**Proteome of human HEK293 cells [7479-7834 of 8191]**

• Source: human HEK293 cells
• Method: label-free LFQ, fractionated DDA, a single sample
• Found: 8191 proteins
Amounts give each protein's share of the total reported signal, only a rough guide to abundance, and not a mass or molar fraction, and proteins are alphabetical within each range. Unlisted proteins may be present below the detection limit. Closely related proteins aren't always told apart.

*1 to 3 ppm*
• ABTB2 Ankyrin repeat and BTB/POZ domain-containing protein 2 [Q8N961]
• ACTR3B Actin-related protein 3B [Q9P1U1]
• ADAM15 Disintegrin and metalloproteinase domain-containing protein 15 [Q13444]
• AHDC1 Transcription factor Gibbin [Q5TGY3]
• ANKHD1-EIF4EBP3 ANKHD1-EIF4EBP3 readthrough [H7C0V5]
• ARHGAP27 Rho GTPase-activating protein 27 [Q6ZUM4]
• ARHGAP44 Rho GTPase-activating protein 44 [Q17R89]
• ATG14 Beclin 1-associated autophagy-related key regulator [Q6ZNE5]
• AZGP1 Zinc-alpha-2-glycoprotein [P25311]
• B9D2 B9 domain-containing protein 2 [Q9BPU9]
• BMPR2 Bone morphogenetic protein receptor type-2 [Q13873]
• BNIP3 BCL2/adenovirus E1B 19 kDa protein-interacting protein 3 [Q12983]
• CALB1 Calbindin [P05937]
• CCDC71 Coiled-coil domain-containing protein 71 [Q8IV32]
• CENPN Centromere protein N [Q96H22]
• CHKB Choline/ethanolamine kinase [Q9Y259]
• CPEB2 Cytoplasmic polyadenylation element-binding protein 2 [Q7Z5Q1]
• CPEB4 Cytoplasmic polyadenylation element-binding protein 4 [Q17RY0]
• CREG1 Protein CREG1 [O75629]
• DALRD3 DALR anticodon-binding domain-containing protein 3 [Q5D0E6]
• DEAF1 Deformed epidermal autoregulatory factor 1 homolog [O75398]
• DHRSX Polyprenol dehydrogenase [Q8N5I4]
• DNAJC14 DnaJ homolog subfamily C member 14 [Q6Y2X3]
• DSE Dermatan-sulfate epimerase [Q9UL01]
• EBAG9 Receptor-binding cancer antigen expressed on SiSo cells [O00559]
• FAM110B Protein FAM110B [Q8TC76]
• FANCA Fanconi anemia group A protein [O15360]
• FCHSD1 F-BAR and double SH3 domains protein 1 [Q86WN1]
• FIGN Fidgetin [Q5HY92]
• FIZ1 Flt3-interacting zinc finger protein 1 [Q96SL8]
• GEN1 Flap endonuclease GEN homolog 1 [Q17RS7]
• GPANK1 G patch domain and ankyrin repeat-containing protein 1 [O95872]
• HLA-DQB1 HLA class II histocompatibility antigen, DQ beta 1 chain [P01920]
• HROB Homologous recombination OB-fold protein [Q8N3J3]
• JMJD7 Bifunctional peptidase and (3S)-lysyl hydroxylase JMJD7 [P0C870]
• JOSD2 Josephin-2 [Q8TAC2]
• KBTBD7 Kelch repeat and BTB domain-containing protein 7 [Q8WVZ9]
• KDM5B Lysine-specific demethylase 5B [Q9UGL1]
• LPAR1 Lysophosphatidic acid receptor 1 [Q92633]
• LRRC8D Volume-regulated anion channel subunit LRRC8D [Q7L1W4]
• LYSMD3 LysM and putative peptidoglycan-binding domain-containing protein 3 [Q7Z3D4]
• MAP2K5 Dual specificity mitogen-activated protein kinase kinase 5 [Q13163]
• MBTD1 MBT domain-containing protein 1 [Q05BQ5]
• MGAT5 Alpha-1,6-mannosylglycoprotein 6-beta-N-acetylglucosaminyltransferase A [Q09328]
• MIGA1 Mitoguardin 1 [Q8NAN2]
• MSRB2 Methionine-R-sulfoxide reductase B2, mitochondrial [Q9Y3D2]
• NDFIP2 NEDD4 family-interacting protein 2 [Q9NV92]
• P4HTM Transmembrane prolyl 4-hydroxylase [Q9NXG6]
• PLEKHA8 Pleckstrin homology domain-containing family A member 8 [Q96JA3]
• PLEKHG4 Puratrophin-1 [Q58EX7]
• PLEKHO1 Pleckstrin homology domain-containing family O member 1 [Q53GL0]
• PPP2R3A Serine/threonine-protein phosphatase 2A regulatory subunit B'' subunit alpha [Q06190]
• PPP2R3B Serine/threonine-protein phosphatase 2A regulatory subunit B'' subunit beta [Q9Y5P8]
• PRAG1 Inactive tyrosine-protein kinase PRAG1 [Q86YV5]
• PXMP4 Peroxisomal membrane protein 4 [Q9Y6I8]
• RAB11FIP4 Rab11 family-interacting protein 4 [Q86YS3]
• RASSF5 Ras association domain-containing protein 5 [Q8WWW0]
• RBCK1 RanBP-type and C3HC4-type zinc finger-containing protein 1 [Q9BYM8]
• RERG Ras-related and estrogen-regulated growth inhibitor [Q96A58]
• RIPK4 Receptor-interacting serine/threonine-protein kinase 4 [P57078]
• RPUSD1 RNA pseudouridylate synthase domain-containing protein 1 [Q9UJJ7]
• RWDD2A RWD domain-containing protein 2A [Q9UIY3]
• SCYL3 Protein-associating with the carboxyl-terminal domain of ezrin [X6RHX1]
• SENP7 Sentrin-specific protease 7 [Q9BQF6]
• SOS2 Son of sevenless homolog 2 [Q07890]
• SRCIN1 SRC kinase signaling inhibitor 1 [Q9C0H9]
• STIL SCL-interrupting locus protein [Q15468]
• SWSAP1 ATPase SWSAP1 [Q6NVH7]
• TBC1D9 TBC1 domain family member 9 [Q6ZT07]
• TCF19 Transcription factor 19 [Q9Y242]
• TECPR2 Tectonin beta-propeller repeat-containing protein 2 [O15040]
• TIFA TRAF-interacting protein with FHA domain-containing protein A [Q96CG3]
• TIGD1 Tigger transposable element-derived protein 1 [Q96MW7]
• TMCC1 Transmembrane and coiled-coil domains protein 1 [O94876]
• TRAF3IP2 E3 ubiquitin ligase TRAF3IP2 [O43734]
• TROAP Tastin [Q12815]
• TXNDC11 Thioredoxin domain-containing protein 11 [Q6PKC3]
• UBL3 Ubiquitin-like protein 3 [O95164]
• UGCG Ceramide glucosyltransferase [Q16739]
• ZBTB48 Zinc finger and BTB domain-containing protein 48 [P10074]
• ZCCHC2 Zinc finger CCHC domain-containing protein 2 [Q9C0B9]
• ZFAND2B AN1-type zinc finger protein 2B [Q8WV99]
• ZNF142 Zinc finger protein 142 [P52746]
• ZNF286A/ZNF286B Zinc finger protein 286A [Q9HBT8]
• ZUBR1 [A0A024RAC9]

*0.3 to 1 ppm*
• A1BG Alpha-1B-glycoprotein [P04217]
• ABHD17A Alpha/beta hydrolase domain-containing protein 17A [Q96GS6]
• ABHD4 (Lyso)-N-acylphosphatidylethanolamine lipase [Q8TB40]
• ADCK1 AarF domain-containing protein kinase 1 [Q86TW2]
• ADH1A/ADH1B/ADH1C Alcohol dehydrogenase 1A [P07327]
• ADSS1 Adenylosuccinate synthetase isozyme 1 [Q8N142]
• AHI1 Jouberin [Q8N157]
• AHR Aryl hydrocarbon receptor [P35869]
• AK5 Adenylate kinase isoenzyme 5 [Q9Y6K8]
• AMD1 S-adenosylmethionine decarboxylase proenzyme [P17707]
• ANKRD13C Ankyrin repeat domain-containing protein 13C [Q8N6S4]
• AP4M1 AP-4 complex subunit mu-1 [O00189]
• AP5B1 AP-5 complex subunit beta-1 [Q2VPB7]
• APEX2 DNA-(apurinic or apyrimidinic site) endonuclease 2 [Q9UBZ4]
• ARFGEF3 Brefeldin A-inhibited guanine nucleotide-exchange protein 3 [Q5TH69]
• ARL5B ADP-ribosylation factor-like protein 5B [Q96KC2]
• ARSK Arylsulfatase K [Q6UWY0]
• ASTE1 Single-strand DNA endonuclease ASTE1 [Q2TB18]
• ATXN1 Ataxin-1 [P54253]
• AUTS2 Autism susceptibility gene 2 protein [Q8WXX7]
• B3GALNT2 UDP-GalNAc:beta-1,3-N-acetylgalactosaminyltransferase 2 [Q8NCR0]
• B3KTS4 cDNA FLJ38665 fis, clone HLUNG2003378, highly similar to Rho guanine nucleotide exchange factor 16
• B4DM10 cDNA FLJ58263, highly similar to Microtubule-associated protein 4
• B4DTP6 cDNA FLJ56908, highly similar to MORC family CW-type zinc finger 4
• B4E2K2 cDNA FLJ55665, highly similar to A-kinase anchor protein 2
• B7Z582 Annexin
• BACH2 Transcription regulator protein BACH2 [Q9BYV9]
• BBS4 BBSome complex member BBS4 [Q96RK4]
• BCHE Cholinesterase [P06276]
• BLOC1S6 Biogenesis of lysosome-related organelles complex 1 subunit 6 [Q9UL45]
• BRF2 Transcription factor IIIB 50 kDa subunit [Q9HAW0]
• BTBD9 BTB/POZ domain-containing protein 9 [Q96Q07]
• C19orf12 Protein C19orf12 [Q9NSK7]
• CACNB2 Calcium voltage-gated channel auxiliary subunit beta 2 [A0A2R8YFX9]
• CBLB E3 ubiquitin-protein ligase CBL-B [Q13191]
• CCDC102A Coiled-coil domain-containing protein 102A [Q96A19]
• CCDC82 Coiled-coil domain-containing protein 82 [Q8N4S0]
• CCHCR1 Coiled-coil alpha-helical rod protein 1 [Q8TD31]
• CCNQ Cyclin-Q [Q8N1B3]
• CDC25B M-phase inducer phosphatase 2 [P30305]
• CDK10 Cyclin-dependent kinase 10 [Q15131]
• CDK18 Cyclin-dependent kinase 18 [Q07002]
• CDKN1A Cyclin-dependent kinase inhibitor 1 [P38936]
• CDKN3 Cyclin-dependent kinase inhibitor 3 [Q16667]
• CEP120 Centrosomal protein of 120 kDa [Q8N960]
• CEP57 Centrosomal protein of 57 kDa [Q86XR8]
• CERS1 Ceramide synthase 1 [P27544]
• CLK4 Dual specificity protein kinase CLK4 [Q9HAZ1]
• CMIP C-Maf-inducing protein [Q8IY22]
• CNEP1R1 Nuclear envelope phosphatase-regulatory subunit 1 [Q8N9A8]
• COL1A1 [D3DTX7]
• COP1 E3 ubiquitin-protein ligase COP1 [Q8NHY2]
• COQ2 4-hydroxybenzoate polyprenyltransferase, mitochondrial [Q96H96]
• CREM cAMP-responsive element modulator [G5E998]
• CTDNEP1 CTD nuclear envelope phosphatase 1 [O95476]
• CTDSPL CTD small phosphatase-like protein [O15194]
• CYB5D2 Neuferricin [Q8WUJ1]
• CYTH3 Cytohesin-3 [O43739]
• DCAF12 DDB1- and CUL4-associated factor 12 [Q5T6F0]
• DCUN1D2 DCN1-like protein 2 [Q6PH85]
• DCUN1D3 DCN1-like protein 3 [Q8IWE4]
• DEF8 Differentially expressed in FDCP 8 homolog [Q6ZN54]
• DEPDC7 DEP domain-containing protein 7 [Q96QD5]
• DET1 DET1 homolog [Q7L5Y6]
• DMWD Dystrophia myotonica WD repeat-containing protein [Q09019]
• DNAL1 Dynein axonemal light chain 1 [Q4LDG9]
• DYRK1B Dual specificity tyrosine-phosphorylation-regulated kinase 1B [Q9Y463]
• EFCAB14 EF-hand calcium-binding domain-containing protein 14 [O75071]
• ENDOG Endonuclease G, mitochondrial [Q14249]
• EOLA2/EOLA1 Protein EOLA2 [Q96DE9]
• ETV3 ETS translocation variant 3 [P41162]
• F4ZW66 NF110b
• FADS3 Fatty acid desaturase 3 [Q9Y5Q0]
• FANCB Fanconi anemia group B protein [Q8NB91]
• FANCL E3 ubiquitin-protein ligase FANCL [Q9NW38]
• FBXL17 F-box/LRR-repeat protein 17 [Q9UF56]
• FBXL3 F-box/LRR-repeat protein 3 [Q9UKT7]
• FBXO6 F-box only protein 6 [Q9NRD1]
• FBXW2 F-box/WD repeat-containing protein 2 [Q9UKT8]
• FBXW5 F-box/WD repeat-containing protein 5 [Q969U6]
• FERRY3 Ferry endosomal RAB5 effector complex subunit 3 [Q9NQ89]
• FGD3 FYVE, RhoGEF and PH domain-containing protein 3 [Q5JSP0]
• FGF2 Fibroblast growth factor 2 [P09038]
• FNIP1 Folliculin-interacting protein 1 [Q8TF40]
• FOXP2 Forkhead box protein P2 [O15409]
• FUT11 GDP-fucose protein O-fucosyltransferase 4 [Q495W5]
• GAL Galanin peptides [P22466]
• GALNT10 Polypeptide N-acetylgalactosaminyltransferase 10 [Q86SR1]
• GAMT Guanidinoacetate N-methyltransferase [Q14353]
• GATA4 Transcription factor GATA-4 [P43694]
• GFOD2 Glucose-fructose oxidoreductase domain-containing protein 2 [Q3B7J2]
• GIPC3 PDZ domain-containing protein GIPC3 [Q8TF64]
• GK5 Glycerol kinase 5 [Q6ZS86]
• GLRX2 Glutaredoxin-2, mitochondrial [Q9NS18]
• GRAMD4 GRAM domain-containing protein 4 [Q6IC98]
• GUCY1B1 Guanylate cyclase soluble subunit beta-1 [Q02153]
• HAPSTR1 HUWE1-associated protein modifying stress responses 1 [Q14CZ0]
• HEG1 Protein HEG homolog 1 [Q9ULI3]
• HERC3 Probable E3 ubiquitin-protein ligase HERC3 [Q15034]
• HOXD11 Homeobox protein Hox-D11 [P31277]
• IFT70B/IFT70A Intraflagellar transport protein 70B [Q8N4P2]
• ING2 Inhibitor of growth protein 2 [Q9H160]
• INTS15 Integrator complex subunit 15 [Q96N11]
• IPP Actin-binding protein IPP [Q9Y573]
• ITPKA Inositol-trisphosphate 3-kinase A [P23677]
• JOSD1 Josephin-1 [Q15040]
• KAZN Kazrin [Q674X7]
• KCNQ5 Potassium voltage-gated channel subfamily KQT member 5 [Q9NR82]
• KLHL15 Kelch-like protein 15 [Q96M94]
• KLHL9 Kelch-like protein 9 [Q9P2J3]
• KMT2E Inactive histone-lysine N-methyltransferase 2E [Q8IZD2]
• KMT5C Histone-lysine N-methyltransferase KMT5C [Q86Y97]
• LCOR Ligand-dependent corepressor [Q96JN0]
• LGR4 Leucine-rich repeat-containing G-protein coupled receptor 4 [Q9BXB1]
• LIPE Hormone-sensitive lipase [Q05469]
• LRFN1 Leucine-rich repeat and fibronectin type III domain-containing protein 1 [Q9P244]
• LYRM1 LYR motif-containing protein 1 [O43325]
• MACIR Macrophage immunometabolism regulator [Q96GV9]
• MAP3K3 Mitogen-activated protein kinase kinase kinase 3 [Q99759]
• MAPDA N6-Methyl-AMP deaminase [Q6DHV7]
• MDM2 E3 ubiquitin-protein ligase Mdm2 [Q00987]
• MECOM Histone-lysine N-methyltransferase MECOM [Q03112]
• MET Hepatocyte growth factor receptor [P08581]
• METTL21A Protein N-lysine methyltransferase METTL21A [Q8WXB1]
• MGAT4B Alpha-1,3-mannosyl-glycoprotein 4-beta-N-acetylglucosaminyltransferase B [Q9UQ53]
• MINDY2 Ubiquitin carboxyl-terminal hydrolase MINDY-2 [Q8NBR6]
• MPHOSPH9 M-phase phosphoprotein 9 [Q99550]
• MRS2 Magnesium transporter MRS2 homolog, mitochondrial [Q9HD23]
• MSANTD4 Myb/SANT-like DNA-binding domain-containing protein 4 [Q8NCY6]
• MSL2 E3 ubiquitin-protein ligase MSL2 [Q9HCI7]
• MSX2 Homeobox protein MSX-2 [P35548]
• MTARC2 Mitochondrial amidoxime reducing component 2 [Q969Z3]
• MTBP Mdm2-binding protein [Q96DY7]
• MTMR4 Phosphatidylinositol-3,5-bisphosphate 3-phosphatase MTMR4 [Q9NYA4]
• MYNN Myoneurin [Q9NPC7]
• MYORG Myogenesis-regulating glycosidase [Q6NSJ0]
• NAALAD2 N-acetylated-alpha-linked acidic dipeptidase 2 [Q9Y3Q0]
• NAB1 NGFI-A-binding protein 1 [Q13506]
• NAT9 Alpha/beta-tubulin-N-acetyltransferase 9 [Q9BTE0]
• NDST1 Bifunctional heparan sulfate N-deacetylase/N-sulfotransferase 1 [P52848]
• NECTIN4 Nectin-4 [Q96NY8]
• NGEF Ephexin-1 [Q8N5V2]
• NPRL2 GATOR1 complex protein NPRL2 [Q8WTW4]
• NUDT18 8-oxo-dGDP phosphatase NUDT18 [Q6ZVK8]
• NUDT22 Uridine diphosphate glucose pyrophosphatase NUDT22 [Q9BRQ3]
• ODF2L Protein BCAP [Q9ULJ1]
• OPHN1 Oligophrenin-1 [O60890]
• OSTC Oligosaccharyltransferase complex subunit OSTC [Q9NRP0]
• PACRGL PACRG-like protein [Q8N7B6]
• PAX3 Paired box protein Pax-3 [P23760]
• PDE5A cGMP-specific 3',5'-cyclic phosphodiesterase [O76074]
• PDE7A High affinity 3',5'-cyclic-AMP phosphodiesterase 7A [Q13946]
• PEX26 Peroxisome assembly protein 26 [Q7Z412]
• PGAP2 Acyltransferase PGAP2 [Q9UHJ9]
• PGBD1 PiggyBac transposable element-derived protein 1 [Q96JS3]
• PHYH Phytanoyl-CoA dioxygenase, peroxisomal [O14832]
• PIK3R3 Phosphatidylinositol 3-kinase regulatory subunit gamma [Q92569]
• PITPNM1 Membrane-associated phosphatidylinositol transfer protein 1 [O00562]
• PKIB cAMP-dependent protein kinase inhibitor beta [Q9C010]
• PLEKHA2 Pleckstrin homology domain-containing family A member 2 [Q9HB19]
• PLEKHH3 Pleckstrin homology domain-containing family H member 3 [Q7Z736]
• PLEKHJ1 Pleckstrin homology domain-containing family J member 1 [Q9NW61]
• POLR1H DNA-directed RNA polymerase I subunit RPA12 [Q9P1U0]
• PRIMPOL DNA-directed primase/polymerase protein [Q96LW4]
• PRKCH Protein kinase C eta type [P24723]
• PROSER3 Proline and serine rich 3 [A0A2R8Y8D9]
• PSEN2 Presenilin-2 [P49810]
• PTPN18 Tyrosine-protein phosphatase non-receptor type 18 [Q99952]
• PTPRJ Receptor-type tyrosine-protein phosphatase eta [Q12913]
• PYGO2 Pygopus homolog 2 [Q9BRQ0]
• Q53G79 Carnitine O-palmitoyltransferase 2, mitochondrial
• Q96MH4 cDNA FLJ32377 fis, clone SKMUS1000014, highly similar to Polyubiquitin 9
• Q9NV73 cDNA FLJ10890 fis, clone NT2RP4002071
• RAB20 Ras-related protein Rab-20 [Q9NX57]
• RAB9B Ras-related protein Rab-9B [Q9NP90]
• RAD9A Cell cycle checkpoint control protein RAD9A [Q99638]
• RAPGEF2 Rap guanine nucleotide exchange factor 2 [A0A2R8YGD3]
• REEP1 Receptor expression-enhancing protein 1 [Q9H902]
• RFWD3 E3 ubiquitin-protein ligase RFWD3 [Q6PCD5]
• RFX3/RFX2 Transcription factor RFX3 [P48380]
• RGL2 Ral guanine nucleotide dissociation stimulator-like 2 [O15211]
• RGS12 Regulator of G-protein signaling 12 [O14924]
• RIC1 Guanine nucleotide exchange factor subunit RIC1 [Q4ADV7]
• RMDN2 Regulator of microtubule dynamics protein 2 [Q96LZ7]
• RMI1 RecQ-mediated genome instability protein 1 [Q9H9A7]
• RNF216 E3 ubiquitin-protein ligase RNF216 [Q9NWF9]
• ROBO1 Roundabout homolog 1 [Q9Y6N7]
• RPS6KC1 Ribosomal protein S6 kinase delta-1 [Q96S38]
• S100PBP S100P-binding protein [Q96BU1]
• SARM1 NAD(+) hydrolase SARM1 [Q6SZW1]
• SBNO2 Protein strawberry notch homolog 2 [Q9Y2G9]
• SDC3 Syndecan-3 [O75056]
• SEC61G Protein transport protein Sec61 subunit gamma [P60059]
• SECISBP2L Selenocysteine insertion sequence-binding protein 2-like [Q93073]
• SELENON Selenoprotein N [Q9NZV5]
• SLC35F2 Solute carrier family 35 member F2 [Q8IXU6]
• SLC9A7 Sodium/hydrogen exchanger 7 [Q96T83]
• SLCO4A1 Solute carrier organic anion transporter family member 4A1 [Q96BD0]
• SLF2 SMC5-SMC6 complex localization factor protein 2 [Q8IX21]
• SNRK SNF-related serine/threonine-protein kinase [Q9NRH2]
• SNTA1 Alpha-1-syntrophin [Q13424]
• SNX16 Sorting nexin-16 [P57768]
• SOWAHA Ankyrin repeat domain-containing protein SOWAHA [Q2M3V2]
• SP9/SP8 Transcription factor Sp9 [P0CG40]
• SPA17 Sperm surface protein Sp17 [Q15506]
• SPATA24 Spermatogenesis-associated protein 24 [Q86W54]
• SPHK2 Sphingosine kinase 2 [Q9NRA0]
• SPIN2B/SPIN2A Spindlin-2B [Q9BPZ2]
• SPPL2B Signal peptide peptidase-like 2B [Q8TCT7]
• STAMBPL1 AMSH-like protease [Q96FJ0]
• STK17B Serine/threonine-protein kinase 17B [O94768]
• STK32C Serine/threonine-protein kinase 32C [Q86UX6]
• STON1 Stonin-1 [Q9Y6Q2]
• STRADA STE20-related kinase adapter protein alpha [Q7RTN6]
• STRIP2 Striatin-interacting protein 2 [Q9ULQ0]
• SVIP Small VCP/p97-interacting protein [Q8NHG7]
• SYBU Syntabulin [Q9NX95]
• TBC1D12 TBC1 domain family member 12 [O60347]
• TBC1D31 TBC1 domain family member 31 [Q96DN5]
• TBC1D32 Protein broad-minded [Q96NH3]
• TBCCD1 TBCC domain-containing protein 1 [Q9NVR7]
• TBRG1 Transforming growth factor beta regulator 1 [Q3YBR2]
• TBX3 T-box transcription factor TBX3 [O15119]
• TCEA2 Transcription elongation factor A protein 2 [Q15560]
• TEDC2 Tubulin epsilon and delta complex protein 2 [Q7L2K0]
• TFEB Transcription factor EB [P19484]
• TIGD2 Tigger transposable element-derived protein 2 [Q4W5G0]
• TIMP3 Metalloproteinase inhibitor 3 [P35625]
• TINF2 TERF1-interacting nuclear factor 2 [Q9BSI4]
• TMEM128 Transmembrane protein 128 [Q5BJH2]
• TNK2 Activated CDC42 kinase 1 [Q07912]
• TRAM2 Translocating chain-associated membrane protein 2 [Q15035]
• TRMT12 tRNA wybutosine-synthesizing protein 2 homolog [Q53H54]
• TSHZ3 Teashirt homolog 3 [Q63HK5]
• TSKU Tsukushi [Q8WUA8]
• TSPAN33 Tetraspanin-33 [Q86UF1]
• TSPYL2 Testis-specific Y-encoded-like protein 2 [Q9H2G4]
• TTC7A Tetratricopeptide repeat protein 7A [Q9ULT0]
• TXNDC16 Thioredoxin domain-containing protein 16 [Q9P2K2]
• UBOX5 RING finger protein 37 [O94941]
• UBXN2B UBX domain-containing protein 2B [Q14CS0]
• ULBP3 UL16-binding protein 3 [Q9BZM4]
• USP12 Ubiquitin carboxyl-terminal hydrolase 12 [O75317]
• USP45 Ubiquitin carboxyl-terminal hydrolase 45 [Q70EL2]
• UVSSA UV-stimulated scaffold protein A [Q2YD98]
• VCAM1 Vascular cell adhesion protein 1 [P19320]
• WHR1 Winged helix repair factor 1 [P49842]
• WWC2 Protein WWC2 [Q6AWC2]
• WWTR1 WW domain-containing transcription regulator protein 1 [Q9GZV5]
• YDJC Carbohydrate deacetylase [A8MPS7]
• ZBTB3 Zinc finger and BTB domain-containing protein 3 [Q9H5J0]
• ZBTB43 Zinc finger and BTB domain-containing protein 43 [O43298]
• ZBTB5 Zinc finger and BTB domain-containing protein 5 [O15062]
• ZDHHC14 Palmitoyltransferase ZDHHC14 [Q8IZN3]
• ZFPM1 Zinc finger protein ZFPM1 [Q8IX07]
• ZFYVE27 Protrudin [Q5T4F4]
• ZNF174 Zinc finger protein 174 [Q15697]
• ZNF3 Zinc finger protein 3 [P17036]
• ZNF302 Zinc finger protein 302 [Q9NR11]
• ZNF335 Zinc finger protein 335 [Q9H4Z2]
• ZNF417 Zinc finger protein 417 [Q8TAU3]
• ZNF462 Zinc finger protein 462 [Q96JM2]
• ZNF496 Zinc finger protein 496 [Q96IT1]
• ZNF526 Zinc finger protein 526 [Q8TF50]
• ZNF615 Zinc finger protein 615 [Q8N8J6]
• ZNF616 Zinc finger protein 616 [Q08AN1]
• ZNF672 Zinc finger protein 672 [Q499Z4]
• ZNF688 Zinc finger protein 688 [P0C7X2]
• ZNF710 Zinc finger protein 710 [Q8N1W2]
• ZNG1A Zinc-regulated GTPase metalloprotein activator 1A [Q9BRT8]
• ZSCAN5A/ZSCAN5C Zinc finger and SCAN domain-containing protein 5A [Q9BUG6]